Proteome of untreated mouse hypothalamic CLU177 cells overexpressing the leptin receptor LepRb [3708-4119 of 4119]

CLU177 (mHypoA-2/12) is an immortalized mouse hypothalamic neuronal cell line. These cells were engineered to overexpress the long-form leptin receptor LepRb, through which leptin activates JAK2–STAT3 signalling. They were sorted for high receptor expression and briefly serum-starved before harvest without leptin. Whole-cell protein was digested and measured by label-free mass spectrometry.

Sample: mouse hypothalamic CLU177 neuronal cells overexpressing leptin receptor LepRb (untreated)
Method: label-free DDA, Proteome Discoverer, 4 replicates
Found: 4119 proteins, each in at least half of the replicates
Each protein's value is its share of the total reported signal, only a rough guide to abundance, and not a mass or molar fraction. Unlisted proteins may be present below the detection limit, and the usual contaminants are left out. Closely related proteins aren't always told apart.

Chaperone Ric-8A (Ric8a): 3.5 ppm; IQ calmodulin-binding motif-containing protein 1 (Iqcb1): 3.4 ppm; Fibulin-1 (Fbln1): 3.4 ppm; Nuclear receptor corepressor 2 (Ncor2): 3.4 ppm; HAUS augmin-like complex subunit 3 (Haus3): 3.4 ppm; Armadillo repeat-containing X-linked protein 3 (Armcx3): 3.4 ppm; Nonsense-mediated mRNA decay factor SMG5 (Smg5): 3.4 ppm; Cyclin-dependent kinase 16 (Cdk16): 3.4 ppm; Vacuolar protein sorting-associated protein 37B (Vps37b): 3.4 ppm; GPI-anchor transamidase (Pigk): 3.4 ppm; Histone deacetylase 7 (Hdac7): 3.4 ppm; Ribosome biogenesis protein NOP53 (Nop53): 3.4 ppm; Protein mono-ADP-ribosyltransferase PARP12 (Parp12): 3.4 ppm; GPI-anchor transamidase component PIGU (Pigu): 3.4 ppm; Tubby-related protein 3 (Tulp3): 3.4 ppm; Replication termination factor 2 (Rtf2): 3.3 ppm; Tetratricopeptide repeat protein 39B (Ttc39b): 3.3 ppm; Protein zyg-11 homolog B (Zyg11b): 3.3 ppm; F-box only protein 6 (Fbxo6): 3.3 ppm; E3 SUMO-protein ligase NSE2 (Nsmce2): 3.3 ppm; Katanin p60 ATPase-containing subunit A1 (Katna1): 3.3 ppm.
Peroxisomal membrane protein PMP34 (Slc25a17): 3.3 ppm; Vacuolar protein sorting-associated protein 18 homolog (Vps18): 3.3 ppm; NADH-ubiquinone oxidoreductase chain 1 (Mtnd1): 3.3 ppm; Prenylated Rab acceptor protein 1 (Rabac1): 3.3 ppm; Programmed cell death protein 4 (Pdcd4): 3.2 ppm; Microprocessor complex subunit DGCR8 (Dgcr8): 3.2 ppm; Mannosyl-oligosaccharide 1,2-alpha-mannosidase IB (Man1a2): 3.2 ppm; Tubulin beta-1 chain (Tubb1): 3.2 ppm; 2-iminobutanoate/2-iminopropanoate deaminase (Rida): 3.2 ppm; SWI/SNF-related matrix-associated actin-dependent regulator of chromatin subfamily D member 1 (Smarcd1): 3.2 ppm; Phospholipid-transporting ATPase 11C (Atp11c): 3.2 ppm; 2-hydroxyacyl-CoA lyase 2 (Ilvbl): 3.2 ppm; Serine/threonine-protein kinase D1 (Prkd1): 3.2 ppm; Geranylgeranyl transferase type-2 subunit alpha (Rabggta): 3.2 ppm; Rho guanine nucleotide exchange factor 12 (Arhgef12): 3.2 ppm; Transcription factor MafF (Maff): 3.2 ppm; Mothers against decapentaplegic homolog 1 (Smad1): 3.2 ppm; DNA/RNA-binding protein KIN17 (Kin): 3.2 ppm; Mitochondrial fission regulator 1-like (Mtfr1l): 3.2 ppm; Kelch-like protein 22 (Klhl22): 3.2 ppm; Serine/threonine-protein phosphatase CPPED1 (Cpped1): 3.2 ppm.
Centromere-associated protein E (Cenpe): 3.2 ppm; NEDD8-conjugating enzyme UBE2F (Ube2f): 3.2 ppm; Abl interactor 2 (Abi2): 3.1 ppm; Phosphatidylserine decarboxylase proenzyme, mitochondrial (Pisd): 3.1 ppm; Long-chain-fatty-acid--CoA ligase 1 (Acsl1): 3.1 ppm; Inactive C-alpha-formylglycine-generating enzyme 2 (Sumf2): 3.1 ppm; ADP-ribose glycohydrolase OARD1 (Oard1): 3.1 ppm; F-box only protein 22 (Fbxo22): 3.1 ppm; EMILIN-1 (Emilin1): 3.1 ppm; Uncharacterized protein CXorf38 homolog (Q8C5K5): 3.1 ppm; T-complex protein 1 subunit zeta-2 (Cct6b): 3.1 ppm; Large ribosomal subunit protein mL53 (Mrpl53): 3.1 ppm; Prolyl 3-hydroxylase 3 (P3h3): 3.1 ppm; Cationic amino acid transporter 2 (Slc7a2): 3.1 ppm; Macrophage colony-stimulating factor 1 (Csf1): 3.1 ppm; Pigment epithelium-derived factor (Serpinf1): 3.1 ppm; Acyl-coenzyme A thioesterase 1 (Acot1): 3.1 ppm; Oxysterol-binding protein-related protein 8 (Osbpl8): 3.1 ppm; Pantothenate kinase 3 (Pank3): 3.1 ppm; DNA helicase B (Helb): 3 ppm; COMM domain-containing protein 5 (Commd5): 3 ppm.
1-acyl-sn-glycerol-3-phosphate acyltransferase gamma (Agpat3): 3 ppm; Alpha-tocopherol transfer protein-like (Ttpal): 3 ppm; Mediator of RNA polymerase II transcription subunit 12 (Med12): 3 ppm; TraB domain-containing protein (Trabd): 3 ppm; Pyroglutamyl-peptidase 1 (Pgpep1): 3 ppm; Alpha/beta hydrolase domain-containing protein 17B (Abhd17b): 3 ppm; Pogo transposable element with ZNF domain (Pogz): 3 ppm; Vacuolar protein sorting-associated protein 26C (Vps26c): 3 ppm; NAD-capped RNA hydrolase NUDT12 (Nudt12): 3 ppm; Lon protease homolog 2, peroxisomal (Lonp2): 2.9 ppm; NEDD4-like E3 ubiquitin-protein ligase WWP2 (Wwp2): 2.9 ppm; Choline/ethanolamine kinase (Chkb): 2.9 ppm; Arylamine N-acetyltransferase 2 (Nat2): 2.9 ppm; Pre-mRNA-processing factor 39 (Prpf39): 2.9 ppm; Cyclin-Y (Ccny): 2.9 ppm; Ras-related protein Rab-32 (Rab32): 2.9 ppm; Nipped-B-like protein (Nipbl): 2.9 ppm; Leucine-rich repeat-containing protein 41 (Lrrc41): 2.9 ppm; E3 ubiquitin-protein ligase RAD18 (Rad18): 2.9 ppm; Large ribosomal subunit protein mL54 (Mrpl54): 2.9 ppm; Zinc finger protein 512 (Znf512): 2.9 ppm.
Glycerol-3-phosphate acyltransferase 4 (Gpat4): 2.9 ppm; Autophagy-related protein 16-1 (Atg16l1): 2.9 ppm; Serine/threonine-protein kinase PAK 4 (Pak4): 2.9 ppm; Torsin-1A (Tor1a): 2.8 ppm; Intraflagellar transport protein 74 homolog (Ift74): 2.8 ppm; MHC class II regulatory factor RFX1 (Rfx1): 2.8 ppm; Coiled-coil domain-containing protein 137 (Ccdc137): 2.8 ppm; Lipid scramblase CLPTM1L (Clptm1l): 2.8 ppm; Dual specificity tyrosine-phosphorylation-regulated kinase 1A (Dyrk1a): 2.8 ppm; NADH-ubiquinone oxidoreductase chain 4 (Mtnd4): 2.8 ppm; Guanylate-binding protein 2 (Gbp2): 2.8 ppm; Inositol hexakisphosphate and diphosphoinositol-pentakisphosphate kinase 1 (Ppip5k1): 2.8 ppm; E3 ubiquitin-protein ligase RMND5A (Rmnd5a): 2.8 ppm; Kinesin-like protein KIF22 (Kif22): 2.8 ppm; Histone acetyltransferase p300 (Ep300): 2.8 ppm; TBC1 domain family member 23 (Tbc1d23): 2.8 ppm; Y+L amino acid transporter 2 (Slc7a6): 2.8 ppm; TBC1 domain family member 5 (Tbc1d5): 2.8 ppm; Alpha-1,3/1,6-mannosyltransferase ALG2 (Alg2): 2.8 ppm; PWWP domain-containing DNA repair factor 3A (Pwwp3a): 2.7 ppm; Fatty acid desaturase 3 (Fads3): 2.7 ppm.
Guanylate kinase (Guk1): 2.7 ppm; Origin recognition complex subunit 2 (Orc2): 2.7 ppm; Zinc finger protein 106 (Znf106): 2.7 ppm; Sphingomyelin phosphodiesterase 2 (Smpd2): 2.7 ppm; SR-related and CTD-associated factor 8 (Scaf8): 2.7 ppm; Vacuolar ATPase assembly protein VMA22 (Vma22): 2.7 ppm; Caspase-6 (Casp6): 2.7 ppm; Coilin (Coil): 2.7 ppm; Heme A synthase COX15 (Cox15): 2.6 ppm; Ras-related protein Rap-2a (Rap2a): 2.6 ppm; Transcription factor JunB (Junb): 2.6 ppm; Mitogen-activated protein kinase kinase kinase 2 (Map3k2): 2.6 ppm; Transmembrane protein 120A (Tmem120a): 2.6 ppm; Muscleblind-like protein 2 (Mbnl2): 2.6 ppm; L-2-hydroxyglutarate dehydrogenase, mitochondrial (L2hgdh): 2.6 ppm; SR-related and CTD-associated factor 4 (Scaf4): 2.6 ppm; Myosin-8 (Myh8): 2.6 ppm; Ephrin-A5 (Efna5): 2.6 ppm; Polypyrimidine tract-binding protein 2 (Ptbp2): 2.6 ppm; ADP-ribosylation factor-like protein 6-interacting protein 4 (Arl6ip4): 2.6 ppm; tRNA-specific adenosine deaminase 2 (Adat2): 2.6 ppm.
Dual specificity mitogen-activated protein kinase kinase 7 (Map2k7): 2.6 ppm; Glycogen [starch] synthase, muscle (Gys1): 2.6 ppm; Guanine nucleotide-binding protein subunit alpha-13 (Gna13): 2.6 ppm; Nonsense-mediated mRNA decay factor SMG7 (Smg7): 2.6 ppm; Peroxisomal biogenesis factor 19 (Pex19): 2.6 ppm; Argininosuccinate synthase (Ass1): 2.6 ppm; Cilia- and flagella-associated protein 36 (Cfap36): 2.5 ppm; 2-oxoglutarate and iron-dependent oxygenase domain-containing protein 3 (Ogfod3): 2.5 ppm; Beta-hexosaminidase subunit beta (Hexb): 2.5 ppm; GTP-binding protein 10 (Gtpbp10): 2.5 ppm; Upstream-binding protein 1 (Ubp1): 2.5 ppm; Forkhead box protein P1 (Foxp1): 2.5 ppm; Calmodulin-regulated spectrin-associated protein 1 (Camsap1): 2.5 ppm; Sorbin and SH3 domain-containing protein 1 (Sorbs1): 2.5 ppm; Syntaxin-16 (Stx16): 2.5 ppm; tRNA pseudouridine synthase Pus10 (Pus10): 2.5 ppm; E3 ubiquitin-protein ligase NEDD4-like (Nedd4l): 2.5 ppm; Trafficking protein particle complex subunit 4 (Trappc4): 2.5 ppm; Histone-lysine N-methyltransferase EHMT1 (Ehmt1): 2.5 ppm; CDC42 small effector protein 2 (Cdc42se2): 2.5 ppm; Brefeldin A-inhibited guanine nucleotide-exchange protein 2 (Arfgef2): 2.5 ppm.
Transcription factor JunD (Jund): 2.5 ppm; Volume-regulated anion channel subunit LRRC8A (Lrrc8a): 2.5 ppm; Probable arginine--tRNA ligase, mitochondrial (Rars2): 2.5 ppm; Protein Smaug homolog 1 (Samd4a): 2.4 ppm; Histone deacetylase 3 (Hdac3): 2.4 ppm; Large ribosomal subunit protein mL49 (Mrpl49): 2.4 ppm; SH3 domain-binding protein 4 (Sh3bp4): 2.4 ppm; Isovaleryl-CoA dehydrogenase, mitochondrial (Ivd): 2.4 ppm; PHD finger protein 23 (Phf23): 2.4 ppm; Large ribosomal subunit protein mL44 (Mrpl44): 2.4 ppm; Glutamyl-tRNA(Gln) amidotransferase subunit A, mitochondrial (Qrsl1): 2.4 ppm; G patch domain-containing protein 8 (Gpatch8): 2.4 ppm; Fibroblast growth factor receptor substrate 2 (Frs2): 2.4 ppm; Formin-binding protein 1 (Fnbp1): 2.4 ppm; Tubulin-specific chaperone E (Tbce): 2.4 ppm; Histone H2A type 3 (H2ac25): 2.4 ppm; HAUS augmin-like complex subunit 4 (Haus4): 2.4 ppm; Serine/threonine-protein kinase VRK2 (Vrk2): 2.4 ppm; Protein MIX23 (Mix23): 2.4 ppm; Delta(24)-sterol reductase (Dhcr24): 2.4 ppm; F-box only protein 38 (Fbxo38): 2.4 ppm.
Glypican-6 (Gpc6): 2.3 ppm; Ras-related protein Rab-4B (Rab4b): 2.3 ppm; IQ motif and SEC7 domain-containing protein 1 (Iqsec1): 2.3 ppm; Transcription factor Dp-1 (Tfdp1): 2.3 ppm; NADH-ubiquinone oxidoreductase chain 5 (Mtnd5): 2.3 ppm; Centrosomal protein of 41 kDa (Cep41): 2.3 ppm; Galectin-related protein (Lgalsl): 2.3 ppm; Serine/threonine-protein kinase D2 (Prkd2): 2.3 ppm; Tudor domain-containing protein 3 (Tdrd3): 2.3 ppm; E3 ubiquitin-protein ligase RNF126 (Rnf126): 2.3 ppm; Ras GTPase-activating protein 4 (Rasa4): 2.3 ppm; Vacuolar fusion protein CCZ1 homolog (Ccz1): 2.3 ppm; Stomatin (Stom): 2.3 ppm; G patch domain-containing protein 4 (Gpatch4): 2.3 ppm; Nucleolus and neural progenitor protein (Nepro): 2.3 ppm; Prolactin-2C2 (Prl2c2): 2.3 ppm; Mitochondrial inner membrane m-AAA protease component AFG3L1 (Afg3l1): 2.3 ppm; Jupiter microtubule associated homolog 1 (Jpt1): 2.3 ppm; Transmembrane protein 160 (Tmem160): 2.3 ppm; Methyl-CpG-binding protein 2 (Mecp2): 2.2 ppm; Protein ZNRD2 (Znrd2): 2.2 ppm.
Exportin-6 (Xpo6): 2.2 ppm; Elongin-A (Eloa): 2.2 ppm; Codanin-1 (Cdan1): 2.2 ppm; Lysocardiolipin acyltransferase 1 (Lclat1): 2.2 ppm; Ceramide synthase 6 (Cers6): 2.2 ppm; M-phase phosphoprotein 6 (Mphosph6): 2.2 ppm; NCK-interacting protein with SH3 domain (Nckipsd): 2.2 ppm; Lysine-specific demethylase 5C (Kdm5c): 2.2 ppm; DNA polymerase epsilon subunit 2 (Pole2): 2.1 ppm; Biogenesis of lysosome-related organelles complex 1 subunit 4 (Bloc1s4): 2.1 ppm; Glutamine amidotransferase-like class 1 domain-containing protein 1 (Gatd1): 2.1 ppm; FK506-binding protein 15 (Fkbp15): 2.1 ppm; Oxysterol-binding protein-related protein 1 (Osbpl1a): 2.1 ppm; Echinoderm microtubule-associated protein-like 1 (Eml1): 2.1 ppm; Regulatory-associated protein of mTOR (Rptor): 2.1 ppm; GDP-fucose protein O-fucosyltransferase 4 (Fut11): 2.1 ppm; Putative peptidyl-tRNA hydrolase PTRHD1 (Ptrhd1): 2.1 ppm; Ribonuclease P protein subunit p20 (Pop7): 2.1 ppm; Dipeptidyl peptidase 2 (Dpp7): 2.1 ppm; Casein kinase I isoform delta (Csnk1d): 2.1 ppm; Cytochrome c oxidase subunit 5A, mitochondrial (Cox5a): 2.1 ppm.
Transcription factor EB (Tfeb): 2 ppm; Disks large homolog 3 (Dlg3): 2 ppm; Mitogen-activated protein kinase 8 (Mapk8): 2 ppm; Tubulin-specific chaperone C (Tbcc): 2 ppm; Serine/threonine-protein kinase RIO2 (Riok2): 2 ppm; Mediator of RNA polymerase II transcription subunit 17 (Med17): 2 ppm; LanC-like protein 3 (Lancl3): 2 ppm; Kelch-like ECH-associated protein 1 (Keap1): 2 ppm; Ubiquitin-conjugating enzyme E2 R2 (Ube2r2): 2 ppm; Protein Smaug homolog 2 (Samd4b): 2 ppm; Syntaxin-18 (Stx18): 2 ppm; DNA-directed RNA polymerase III subunit RPC6 (Polr3f): 2 ppm; DNA-directed RNA polymerase III subunit RPC8 (Polr3h): 2 ppm; ER membrane protein complex subunit 10 (Emc10): 2 ppm; Rho GTPase-activating protein 12 (Arhgap12): 2 ppm; mRNA-decapping enzyme 1A (Dcp1a): 2 ppm; Vacuolar protein sorting-associated protein 37C (Vps37c): 1.9 ppm; Dynactin subunit 6 (Dctn6): 1.9 ppm; Caspase-2 (Casp2): 1.9 ppm; ER lumen protein-retaining receptor 1 (Kdelr1): 1.9 ppm; Serine/threonine-protein kinase Chk1 (Chek1): 1.9 ppm.
Prostaglandin reductase 1 (Ptgr1): 1.9 ppm; Phosphatidylinositol 4-phosphate 3-kinase C2 domain-containing subunit alpha (Pik3c2a): 1.9 ppm; Polycystin-2 (Pkd2): 1.9 ppm; Myocardin-related transcription factor A (Mrtfa): 1.9 ppm; Phosphatidylinositol 3-kinase catalytic subunit type 3 (Pik3c3): 1.9 ppm; Runt-related transcription factor 1 (Runx1): 1.9 ppm; Dol-P-Glc:Glc(2)Man(9)GlcNAc(2)-PP-Dol alpha-1,2-glucosyltransferase (Alg10b): 1.9 ppm; General transcription and DNA repair factor IIH helicase/translocase subunit XPB (Ercc3): 1.9 ppm; Synaptosomal-associated protein 47 (Snap47): 1.9 ppm; U6 snRNA-associated Sm-like protein LSm8 (Lsm8): 1.8 ppm; KH homology domain-containing protein 4 (Khdc4): 1.8 ppm; CD2 antigen cytoplasmic tail-binding protein 2 (Cd2bp2): 1.8 ppm; 3'-5' RNA helicase YTHDC2 (Ythdc2): 1.8 ppm; H-2 class I histocompatibility antigen, K-B alpha chain (H2-K1): 1.8 ppm; Hydroxysteroid dehydrogenase-like protein 2 (Hsdl2): 1.8 ppm; Thioredoxin domain-containing protein 15 (Txndc15): 1.8 ppm; Transcription factor Sp1 (Sp1): 1.8 ppm; Tripartite motif-containing protein 16 (Trim16): 1.7 ppm; Centrosomal protein 43 (Cep43): 1.7 ppm; Multiple PDZ domain protein (Mpdz): 1.7 ppm; Pre-mRNA-splicing factor CWC25 homolog (Cwc25): 1.7 ppm.
Germinal-center associated nuclear protein (Mcm3ap): 1.7 ppm; Mitochondrial potassium channel (Ccdc51): 1.7 ppm; Large ribosomal subunit protein mL52 (Mrpl52): 1.7 ppm; Cleavage and polyadenylation specificity factor subunit 4 (Cpsf4): 1.7 ppm; Origin recognition complex subunit 5 (Orc5): 1.7 ppm; rRNA-processing protein FCF1 homolog (Fcf1): 1.7 ppm; Protein EFR3 homolog A (Efr3a): 1.7 ppm; Transcriptional enhancer factor TEF-5 (Tead3): 1.7 ppm; dCTP pyrophosphatase 1 (Dctpp1): 1.7 ppm; DDB1- and CUL4-associated factor 1 (Dcaf1): 1.7 ppm; Syntaxin-17 (Stx17): 1.7 ppm; Ribonuclease P protein subunit p38 (Rpp38): 1.6 ppm; Vacuolar protein sorting-associated protein 4A (Vps4a): 1.6 ppm; E3 ubiquitin-protein ligase UHRF2 (Uhrf2): 1.6 ppm; CDP-diacylglycerol--glycerol-3-phosphate 3-phosphatidyltransferase, mitochondrial (Pgs1): 1.6 ppm; Serine/threonine-protein kinase 10 (Stk10): 1.6 ppm; Biogenesis of lysosome-related organelles complex 1 subunit 6 (Bloc1s6): 1.6 ppm; N-alpha-acetyltransferase 35, NatC auxiliary subunit (Naa35): 1.6 ppm; Cytosolic iron-sulfur assembly component 2A (Ciao2a): 1.6 ppm; Transcriptional enhancer factor TEF-1 (Tead1): 1.6 ppm; Choline transporter-like protein 2 (Slc44a2): 1.6 ppm.
DnaJ homolog subfamily B member 2 (Dnajb2): 1.6 ppm; Polypeptide N-acetylgalactosaminyltransferase 1 (Galnt1): 1.6 ppm; Methyltransferase HEMK2 (Hemk2): 1.6 ppm; Threonine--tRNA ligase 2, cytoplasmic (Tars3): 1.6 ppm; Fanconi anemia group I protein homolog (Fanci): 1.5 ppm; Pre-B-cell leukemia transcription factor 1 (Pbx1): 1.5 ppm; 5'-3' exoribonuclease 1 (Xrn1): 1.5 ppm; Histone lysine acetyltransferase CREBBP (Crebbp): 1.5 ppm; WD repeat domain phosphoinositide-interacting protein 3 (Wdr45b): 1.5 ppm; Protein AF-9 (Mllt3): 1.5 ppm; RCC1-like G exchanging factor-like protein (Rcc1l): 1.5 ppm; Carbohydrate sulfotransferase 14 (Chst14): 1.5 ppm; Protein transport protein Sec16A (Sec16a): 1.5 ppm; TSC22 domain family protein 4 (Tsc22d4): 1.5 ppm; Zinc finger and BTB domain-containing protein 20 (Zbtb20): 1.5 ppm; Cytohesin-3 (Cyth3): 1.5 ppm; BSD domain-containing protein 1 (Bsdc1): 1.4 ppm; Apoptotic protease-activating factor 1 (Apaf1): 1.4 ppm; Integral membrane protein 2B (Itm2b): 1.4 ppm; Exportin-4 (Xpo4): 1.4 ppm; AKT-interacting protein (Aktip): 1.4 ppm.
Syntaxin-8 (Stx8): 1.4 ppm; Solute carrier family 12 member 9 (Slc12a9): 1.4 ppm; DNA-directed RNA polymerase III subunit RPC9 (Crcp): 1.4 ppm; Serine/threonine-protein kinase 25 (Stk25): 1.4 ppm; Cytochrome c oxidase subunit 7A2-like, mitochondrial (Cox7a2l): 1.4 ppm; Protein phosphatase EYA3 (Eya3): 1.4 ppm; Thiopurine S-methyltransferase (Tpmt): 1.3 ppm; Myotrophin (Mtpn): 1.3 ppm; Kinesin-like protein KIF3B (Kif3b): 1.3 ppm; 1-acyl-sn-glycerol-3-phosphate acyltransferase delta (Agpat4): 1.3 ppm; Transcription initiation factor TFIID subunit 6 (Taf6): 1.3 ppm; A-kinase anchor protein 8-like (Akap8l): 1.3 ppm; SNARE-associated protein Snapin (Snapin): 1.3 ppm; Gamma-aminobutyric acid receptor-associated protein-like 1 (Gabarapl1): 1.3 ppm; Protein Abitram (Abitram): 1.3 ppm; Kinesin-like protein KIF3A (Kif3a): 1.3 ppm; E3 ubiquitin-protein ligase HECTD3 (Hectd3): 1.3 ppm; Leucine-rich repeat-containing protein 1 (Lrrc1): 1.3 ppm; Reticulophagy regulator 1 (Retreg1): 1.3 ppm; Telomerase-binding protein EST1A (Smg6): 1.3 ppm; Arylsulfatase A (Arsa): 1.2 ppm.
DNA-directed RNA polymerase II subunit RPB4 (Polr2d): 1.2 ppm; Interferon-activable protein 204 (Ifi204): 1.2 ppm; HEAT repeat-containing protein 5A (Heatr5a): 1.2 ppm; Osteopontin (Spp1): 1.2 ppm; Methylcrotonoyl-CoA carboxylase beta chain, mitochondrial (Mccc2): 1.2 ppm; Telomeric repeat-binding factor 2 (Terf2): 1.2 ppm; Ubiquitin-conjugating enzyme E2 D1 (Ube2d1): 1.2 ppm; Ashwin (Q922M7): 1.2 ppm; RNA polymerase I-specific transcription initiation factor RRN3 (Rrn3): 1.2 ppm; Influenza virus NS1A-binding protein homolog (Ivns1abp): 1.2 ppm; Methylosome subunit pICln (Clns1a): 1.2 ppm; Tumor protein p63-regulated gene 1-like protein (Tprg1l): 1.2 ppm; Nesprin-2 (Syne2): 1.2 ppm; 1-phosphatidylinositol 4,5-bisphosphate phosphodiesterase delta-1 (Plcd1): 1.2 ppm; G protein-coupled receptor kinase 6 (Grk6): 1.2 ppm; Tyrosine-protein phosphatase non-receptor type 21 (Ptpn21): 1.2 ppm; NudC domain-containing protein 2 (Nudcd2): 1.1 ppm; Membrane-bound acylglycerophosphatidylinositol O-acyltransferase MBOAT7 (Mboat7): 1.1 ppm; Phosphatidate cytidylyltransferase, mitochondrial (Tamm41): 1.1 ppm; Fos-related antigen 2 (Fosl2): 1.1 ppm; Tryptophan--tRNA ligase, mitochondrial (Wars2): 1.1 ppm.
Dystrobrevin beta (Dtnb): 1.1 ppm; Armadillo repeat-containing X-linked protein 2 (Armcx2): 1.1 ppm; Aldehyde dehydrogenase 1A1 (Aldh1a1): 1.1 ppm; L-fucose kinase (Fcsk): 1.1 ppm; Nucleoside diphosphate kinase homolog 7 (Nme7): 1.1 ppm; Platelet-derived growth factor receptor alpha (Pdgfra): 1.1 ppm; Mitotic-spindle organizing protein 2 (Mzt2): 1.1 ppm; Ornithine decarboxylase (Odc1): 1.1 ppm; Fidgetin-like protein 1 (Fignl1): 1 ppm; tRNA dimethylallyltransferase (Trit1): 1 ppm; Calcium-binding protein 39-like (Cab39l): 1 ppm; ADP-ribosylation factor-like protein 8A (Arl8a): 1 ppm; Centrosomal protein of 170 kDa protein B (Cep170b): 1 ppm; Protein tyrosine phosphatase type IVA 1 (Ptp4a1): 1 ppm; E3 ubiquitin-protein ligase Itchy (Itch): 1 ppm; Periostin (Postn): 0.99 ppm; Pericentrin (Pcnt): 0.97 ppm; Cytohesin-1 (Cyth1): 0.97 ppm; Conserved oligomeric Golgi complex subunit 4 (Cog4): 0.96 ppm; E3 ubiquitin-protein ligase ZNF598 (Znf598): 0.96 ppm; Kin of IRRE-like protein 1 (Kirrel1): 0.95 ppm.
Serpin B8 (Serpinb8): 0.94 ppm; NFX1-type zinc finger-containing protein 1 (Znfx1): 0.94 ppm; Zinc finger SWIM domain-containing protein 8 (Zswim8): 0.94 ppm; Serine/threonine-protein kinase 38-like (Stk38l): 0.92 ppm; Serine hydrolase RBBP9 (Rbbp9): 0.91 ppm; DIS3-like exonuclease 1 (Dis3l): 0.91 ppm; SH3 domain-containing protein 19 (Sh3d19): 0.91 ppm; F-box-like/WD repeat-containing protein TBL1XR1 (Tbl1xr1): 0.9 ppm; HIG1 domain family member 1A, mitochondrial (Higd1a): 0.89 ppm; Lysine-rich nucleolar protein 1 (Knop1): 0.89 ppm; GrpE protein homolog 2, mitochondrial (Grpel2): 0.89 ppm; Mitochondrial import inner membrane translocase subunit Tim17-B (Timm17b): 0.88 ppm; Kinesin light chain 4 (Klc4): 0.87 ppm; Formin-like protein 3 (Fmnl3): 0.87 ppm; SOSS complex subunit B1 (Nabp2): 0.86 ppm; m-AAA protease-interacting protein 1, mitochondrial (Maip1): 0.86 ppm; E3 ubiquitin-protein ligase ARIH2 (Arih2): 0.85 ppm; Nonsense-mediated mRNA decay factor SMG8 (Smg8): 0.85 ppm; Segment polarity protein dishevelled homolog DVL-3 (Dvl3): 0.82 ppm; Cyclic AMP-dependent transcription factor ATF-1 (Atf1): 0.82 ppm; Tumor necrosis factor alpha-induced protein 2 (Tnfaip2): 0.82 ppm.
Guanylate-binding protein 1 (Gbp1): 0.82 ppm; RAC-beta serine/threonine-protein kinase (Akt2): 0.8 ppm; Cell division cycle protein 27 homolog (Cdc27): 0.78 ppm; Patatin-like phospholipase domain-containing protein 6 (Pnpla6): 0.76 ppm; Telomere length regulation protein TEL2 homolog (Telo2): 0.74 ppm; Rho GDP-dissociation inhibitor 2 (Arhgdib): 0.72 ppm; RAF proto-oncogene serine/threonine-protein kinase (Raf1): 0.68 ppm; Serine/threonine-protein kinase B-raf (Braf): 0.67 ppm; Methylmalonate-semialdehyde/malonate-semialdehyde dehydrogenase [acylating], mitochondrial (Aldh6a1): 0.67 ppm; Gamma-enolase (Eno2): 0.65 ppm; Poly(A) polymerase gamma (Papolg): 0.63 ppm; EEF1A lysine methyltransferase 4 (Eef1akmt4): 0.61 ppm; Cullin-associated NEDD8-dissociated protein 2 (Cand2): 0.6 ppm; U5 small nuclear ribonucleoprotein TSSC4 (Tssc4): 0.59 ppm; Kinesin-associated protein 3 (Kifap3): 0.58 ppm; NADH dehydrogenase [ubiquinone] 1 beta subcomplex subunit 4 (Ndufb4): 0.58 ppm; Gap junction alpha-1 protein (Gja1): 0.56 ppm; Putative adenosylhomocysteinase 3 (Ahcyl2): 0.55 ppm; Endonuclease domain-containing 1 protein (Endod1): 0.55 ppm; Casein kinase I isoform epsilon (Csnk1e): 0.53 ppm; Transcription factor SOX-9 (Sox9): 0.52 ppm.
cAMP-dependent protein kinase catalytic subunit beta (Prkacb): 0.49 ppm; N-alpha-acetyltransferase 11 (Naa11): 0.48 ppm; Bromodomain testis-specific protein (Brdt): 0.47 ppm; U4/U6.U5 small nuclear ribonucleoprotein 27 kDa protein (Snrnp27): 0.43 ppm; Golgin subfamily A member 7 (Golga7): 0.42 ppm; ADP-ribosylation factor-like protein 6-interacting protein 1 (Arl6ip1): 0.42 ppm; Myotubularin-related protein 5 (Sbf1): 0.41 ppm; DNA topoisomerase 3-beta-1 (Top3b): 0.4 ppm; Caspase-7 (Casp7): 0.39 ppm; Ubiquitin-conjugating enzyme E2 E1 (Ube2e1): 0.31 ppm; tRNA N(3)-cytidine methyltransferase METTL2 (Mettl2): 0.31 ppm; Membrane-associated guanylate kinase, WW and PDZ domain-containing protein 3 (Magi3): 0.27 ppm; ER membrane protein complex subunit 6 (Emc6): 0.21 ppm.